**A0ABI7XRC6 Immunoglobulin lambda variable 3-22 in Felis catus**

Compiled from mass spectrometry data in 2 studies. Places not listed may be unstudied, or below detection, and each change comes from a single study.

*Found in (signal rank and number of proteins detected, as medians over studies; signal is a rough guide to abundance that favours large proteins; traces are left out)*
- blood serum	#93 of 140 (1 study)
- renal cortex	#1600 of 2600 (1 study)
- renal medulla	#1500 of 2400 (1 study)